**IL6ST, Interleukin 6 cytokine family signal transducer, Equus caballus**

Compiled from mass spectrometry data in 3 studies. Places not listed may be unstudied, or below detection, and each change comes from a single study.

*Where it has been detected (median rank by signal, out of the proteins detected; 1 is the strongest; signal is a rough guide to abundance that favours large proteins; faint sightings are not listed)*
- myofibroblasts	#1600 of 3200 (1 study)
- superficial digital flexor tendon	#2400 of 4600 (1 study)
- common digital extensor tendon	#2500 of 3800 (1 study)

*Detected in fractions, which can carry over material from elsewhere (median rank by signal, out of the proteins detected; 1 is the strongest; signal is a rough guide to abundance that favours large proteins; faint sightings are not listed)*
- blood plasma, depleted of abundant proteins	#220 of 930 (1 study)